## Tgs1 Trimethylguanosine synthase in Mus musculus

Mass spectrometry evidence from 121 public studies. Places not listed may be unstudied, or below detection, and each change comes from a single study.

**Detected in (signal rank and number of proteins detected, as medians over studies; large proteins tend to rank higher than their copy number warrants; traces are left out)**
- ML-1 cells — #1800 of 7000 (1 study)
- Hepa 1-6 cells — #2300 of 7800 (1 study)
- embryo head — #2200 of 7400 (1 study)
- blood progenitor cells — #2600 of 8300 (1 study)
- activated CD4+ T cells — #2000 of 4800 (1 study)
- activated B cells — #2900 of 7800 (2 studies, 2800 to 3000)
- Th2 cells — #2900 of 7200 (2 studies, 2200 to 3500)
- anterior presomitic mesoderm — #3000 of 7500 (1 study)
- CGR8 cells — #2700 of 6000 (1 study)
- lung adenocarcinoma cells — #2600 of 5500 (1 study)
- cortical neurons — #3000 of 6700 (2 studies, 2900 to 3000)
- primary myoblasts — #2800 of 6000 (1 study)
- Ba/F3 cells — #2700 of 5300 (2 studies, 2500 to 2900)
- somites — #3200 of 7500 (1 study)
- B cells — #3100 of 7000 (2 studies, 1700 to 4500)
- embryonic stem cells — #2800 of 5500 (18 studies, middle half 2300 to 3200)
- pluripotent stem cells — #3200 of 7000 (1 study)
- lymph node T cells — #3300 of 7000 (1 study)
- head — #3100 of 5800 (1 study)
- posterior presomitic mesoderm — #3500 of 7400 (1 study)
- preCFU-E bone marrow progenitors — #2800 of 4400 (1 study)
- cortical neurons (Mus musculus with West Nile virus) — #2900 of 4800 (1 study)
- embryo — #3300 of 5700 (1 study)
- B16-F10 cells — #3800 of 7400 (1 study)
- mast cells — #3600 of 6600 (1 study)
- left ventricle — #3100 of 4900 (1 study)
- Th17 cells — #3500 of 6000 (1 study)
- late 2-cell embryo — #3300 of 5200 (2 studies, 3200 to 3400)
- natural killer cells — #3100 of 4600 (1 study)
- bone marrow-derived macrophages — #4000 of 7800 (3 studies, 3000 to 4500)
- BMA3.1A7 cells — #3400 of 5500 (1 study)
- neocortex — #3300 of 5100 (1 study)
- bone marrow inflammatory monocytes — #3800 of 6700 (1 study)
- CD8+ T cells — #3900 of 6900 (8 studies, middle half 2600 to 4300)
- cytotoxic T cells — #3800 of 6700 (4 studies, 3500 to 4400)
- IMG microglial cells — #4200 of 7700 (2 studies, 4000 to 4400)
- gastruloids — #3600 of 5500 (1 study)
- T cells — #4200 of 7400 (1 study)
- retina — #3800 of 5900 (2 studies, 3400 to 4100)
- MH22a cells — #3900 of 6300 (1 study)
- spinal cord stem cell cultures — #4300 of 7700 (1 study)
- muscle stem cells — #4100 of 6900 (1 study)
- hippocampus — #4300 of 7300 (3 studies, 3900 to 5100)
- microglia — #4000 of 6300 (5 studies, 3600 to 4700)
- striatum — #4700 of 8800 (1 study)
- thymus — #4500 of 7900 (2 studies, 4000 to 5000)
- E0771 cells — #3900 of 6000 (1 study)
- NIH-3T3 cells — #4200 of 6800 (1 study)
- spinal cord macrophages — #4700 of 8400 (1 study)
- embryonic fibroblasts — #4300 of 6900 (6 studies, 3000 to 4700)
- MutuDC cells — #4100 of 6400 (1 study)
- CD4+ T cells — #4700 of 7200 (4 studies, 3000 to 5100)
- spleen — #4800 of 7500 (3 studies, 2900 to 5000)
- hematopoietic progenitor cells — #4500 of 6600 (1 study)
- cerebral cortex — #4700 of 7200 (3 studies, 1600 to 5200)
- C2C12 cells — #4800 of 7200 (1 study)
- peritoneal macrophages — #4600 of 6800 (1 study)
- lung — #4600 of 6600 (3 studies, 4300 to 4800)
- glomeruli — #5600 of 9700 (1 study)
- spermatocytes — #4800 of 7000 (1 study)
- brain — #5700 of 9700 (2 studies, 4700 to 6600)
- podocytes — #5000 of 7400 (1 study)
- BV-2 cells — #5300 of 8100 (1 study)
- thalamus — #5800 of 8800 (1 study)
- liver — #6500 of 9700 (2 studies, 6200 to 6900)

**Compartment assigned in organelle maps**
- cytoplasm — liver

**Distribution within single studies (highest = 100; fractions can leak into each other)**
- fractions of neural stem cells: cytosol 100, whole 69, nucleus 36

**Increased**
- primary B cells from mouse lymph nodes, activated in culture | LPS + IL-4 stimulation vs naive | 3.5-fold (n=3)
- primary B cells from mouse lymph nodes | activated vs naive | 3.3-fold (n=3)
- CD19+ B cells sorted from lymph nodes of adult C57BL/6 mice | LPS and IL-4 (24 h) vs naive | 2.2-fold (n=3)
- B cells purified from lymph nodes of adult C57BL/6 mice | anti-CD40 (40 h) vs naive | 1.8-fold (n=3)
- B cells purified from lymph nodes of adult C57BL/6 mice | anti-CD40 + IL-4 (40 h) vs naive | 2.3-fold (n=3)
- B cells purified from lymph nodes of adult C57BL/6 mice | anti-IgM (40 h) vs naive | 2.6-fold (n=3)
- B cells purified from lymph nodes of adult C57BL/6 mice | anti-IgM + anti-CD40 (40 h) vs naive | 3-fold (n=3); this study has 2 more such comparisons
- C2C12 mouse myotubes | T-cadherin siRNA vs control siRNA | 1.7-fold (n=4)
- primary CD4+ T cells from mice transduced with an empty vector | CD3/CD28 activation for 24 h vs non-stimulated, empty vector | 1.7-fold (n=4)
- primary CD4+ T cells from mice transduced with an empty vector | CD3/CD28 activation for 48 h vs non-stimulated, empty vector | 1.8-fold (n=4)
- CD8+ T cells from wild-type mice | CD3/CD28 stimulation for 48 h vs not stimulated, Foxk1 knockout | 2.2-fold (n=4)
- decellularized extracellular matrix of colon from mice | DSS colitis day 10 vs healthy | 5.9-fold (n=5)
- mouse oocytes and preimplantation embryos | late 2-cell embryo vs late 1-cell embryo | quantified only in late 2-cell (n=3)

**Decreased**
- primary B cells from mouse lymph nodes, activated in culture | rapamycin vs no rapamycin, both with anti-IgM + anti-CD40 + IL-4 | 1.5-fold (n=3)
- mouse Ba/F3 cells expressing FLT3-ITD with the insertion in the juxtamembrane domain | quizartinib (24 h) vs untreated | 1.8-fold (n=4)
- mouse Ba/F3 cells expressing FLT3-ITD with the insertion in the tyrosine kinase domain | quizartinib (24 h) vs untreated | 1.6-fold (n=4)
- mouse embryonic fibroblasts and early iPSC colonies during reprogramming with Yamanaka factors | CYLD-deficient vs wild-type, day 3 of reprogramming | 1.8-fold (n=3)
- mouse embryonic fibroblasts and early iPSC colonies during reprogramming with Yamanaka factors | CYLD-deficient vs wild-type, day 4 of reprogramming | 1.6-fold (n=3)
- cultured primary mouse mast cells | IL-4 vs untreated | 1.5-fold (n=4)
- cultured primary mouse mast cells | IgE and IL-4 vs untreated | 1.5-fold (n=4)
- sorted male germ cells from mouse testis | zygotene vs leptotene spermatocytes | 2.8-fold (n=3)
- sorted male germ cells from mouse testis | early diplotene vs late pachytene spermatocytes | quantified only in Late pachytene (n=3)

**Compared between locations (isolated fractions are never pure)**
- mouse neural stem cells | nucleus vs whole cell input | 1.9-fold lower (n=4)
- mouse neural stem cells | nucleus vs cytosol | 2.8-fold lower (n=4)

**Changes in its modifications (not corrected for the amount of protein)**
- S336 phosphorylation (Q923W1): mouse Ba/F3 pro-B cells expressing JAK2 | JAK2 V617F vs wild-type JAK2, both untreated | quantified only in V617F untreated (n=4)
- S336 phosphorylation (Q923W1): ULK1/ULK2 double knockout mouse embryonic fibroblasts | human ULK1 re-expression vs vector control, both starved in HBSS | 3.8-fold higher (n=5)
- S431 phosphorylation (Q923W1): mouse embryonic stem cells grown in SILAC medium | etoposide (0.5 µM, 4 h) vs untreated | 1.5-fold higher (n=2)
- S431 phosphorylation (Q923W1): Erk1-knockout, Erk2-null mouse embryonic stem cells expressing analogue-sensitive Erk2 Q103A and inducible cRAF-ErT2 | 1-NM-PP1 vs DMSO pretreatment, both with 4OHT induction | 1.6-fold higher (n=3)
- S525 phosphorylation (Q923W1): mouse Ba/F3 pro-B cells expressing JAK2 V617F | MEK inhibitor vs DMSO | 1.8-fold lower (n=4)
- S525 phosphorylation (Q923W1): mouse Ba/F3 pro-B cells expressing JAK2 V617F | Ybx1 shRNA knockdown vs non-targeting shRNA | 1.7-fold higher (n=4)
- S528 phosphorylation (Q923W1): mouse Ba/F3 pro-B cells expressing JAK2 V617F | Ybx1 shRNA knockdown vs non-targeting shRNA | quantified only in Ybx1 knockdown (n=4)
- S849 phosphorylation (Q923W1): Erk1-knockout, Erk2-null mouse embryonic stem cells expressing analogue-sensitive Erk2 Q103A and inducible cRAF-ErT2 | 4OHT induction of cRAF-ErT2 (2 h) vs non-induced, both with DMSO | 3.7-fold higher (n=3)
- S849 phosphorylation (Q923W1): Erk1-knockout, Erk2-null mouse embryonic stem cells expressing analogue-sensitive Erk2 Q103A and inducible cRAF-ErT2 | 1-NM-PP1 vs DMSO pretreatment, both with 4OHT induction | 3.2-fold lower (n=3)
- T596 phosphorylation (Q923W1): mouse Ba/F3 pro-B cells expressing JAK2 | EPO vs untreated, wild-type JAK2 | quantified only in WT untreated (n=4)
- T596 phosphorylation (Q923W1): mouse Ba/F3 pro-B cells expressing JAK2 V617F | Ybx1 shRNA knockdown vs non-targeting shRNA | 2.3-fold higher (n=4)